**Rattus norvegicus Epb41 – Protein 4.1**

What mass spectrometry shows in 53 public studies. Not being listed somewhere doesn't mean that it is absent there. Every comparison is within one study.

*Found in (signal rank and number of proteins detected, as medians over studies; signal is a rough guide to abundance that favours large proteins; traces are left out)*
blood [rank 38 of 1400 (1 study)]
heart primordium [rank 820 of 7200 (1 study)]
primitive heart tube [rank 900 of 7100 (1 study)]
right atrium [rank 830 of 5700 (1 study)]
left atrium [rank 940 of 5600 (1 study)]
primary hepatocytes [rank 660 of 2200 (1 study)]
kidney [rank 1100 of 6200 (4 studies, 800 to 1500)]
left ventricle [rank 1100 of 5400 (1 study)]
kidney tubules [rank 1300 of 5900 (1 study)]
right ventricle [rank 1200 of 5300 (1 study)]
heart [rank 1100 of 4400 (7 studies, 860 to 1500)]
lung [rank 1500 of 7600 (2 studies, 1000 to 2000)]
heart left ventricle [rank 1100 of 3300 (4 studies, 790 to 1800)]
glomerulus [rank 1400 of 6200 (1 study)]
cerebellum molecular layer [rank 1300 of 5100 (1 study)]
cerebrospinal fluid [rank 600 of 990 (1 study)]
neurointermediate lobe of pituitary [rank 1600 of 7400 (2 studies, 1500 to 1800)]
submandibular gland [rank 1600 of 4700 (1 study)]
thymus [rank 1500 of 3800 (1 study)]
biotube graft [rank 1000 of 1600 (1 study)]
liver [rank 1600 of 3600 (8 studies, middle half 1300 to 1900)]
cerebellar white matter [rank 1900 of 4900 (1 study)]
brain [rank 1900 of 3900 (3 studies, 750 to 2500)]
cochlea [rank 1400 of 2000 (1 study)]
atrial cardiomyocytes [rank 2000 of 4400 (1 study)]
trigeminal ganglion [rank 2300 of 4800 (1 study)]
NR8383 cells [rank 2600 of 6000 (1 study)]
frontal cortex [rank 2800 of 6700 (1 study)]
spinal cord [rank 2900 of 6700 (2 studies, 2300 to 3500)]
INS-1 cells [rank 2500 of 5000 (1 study)]
INS-1E cells [rank 3800 of 10000 (1 study)]
cardiomyocytes [rank 2500 of 4000 (1 study)]
bone marrow mesenchymal stromal cells [rank 3600 of 7300 (1 study)]
cortical neurons [rank 3000 of 4700 (1 study)]
hippocampus [rank 3900 of 8000 (3 studies, 3400 to 4400)]
cultured neuronal cells [rank 3900 of 6300 (1 study)]

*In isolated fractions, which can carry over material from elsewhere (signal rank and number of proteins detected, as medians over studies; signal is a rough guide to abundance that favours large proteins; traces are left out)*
right ventricle, mitochondria [rank 170 of 2500 (1 study)]
INS-1E cells, nucleus [rank 1000 of 9300 (1 study)]

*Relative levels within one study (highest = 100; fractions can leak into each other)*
lung 100, kidney 81, skeletal muscle 17, testis 7
fractions of INS-1E cells: nucleus 100, whole 11, membranes 11, cytoplasm 4

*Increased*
left ventricular myocardium of adult male Sprague-Dawley rats; 4 h after 13.5 min ischemia-reperfusion vs early time point, without preconditioning: 1.4× (n=8)

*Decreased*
neonatal rat ventricular myocytes in culture; Tbx18 transduction vs GFP transduction: 1.8× (n=5)

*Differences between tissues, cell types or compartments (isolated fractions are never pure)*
femoral bone tissue of rats; defect callus with scaffold vs contralateral bone, non-diabetic rats, 21 days: 1.4× lower (n=4)
femoral bone tissue of rats; defect callus with scaffold vs contralateral bone, diabetic rats, 21 days: 1.3× lower (n=4)
Rattus norvegicus INS-1E cells; cytoplasm vs total lysate: 3.9× lower (n=3)
Rattus norvegicus INS-1E cells; nucleus vs total lysate: 8.7× higher (n=3)
Rattus norvegicus; kidney vs liver: 1.9× higher (n=3)
Rattus norvegicus; leg muscle vs kidney: 3.5× lower (n=4)
Rattus norvegicus; testis vs kidney: 11× lower (n=4)
Rattus norvegicus; testis vs liver: 3× lower (n=3)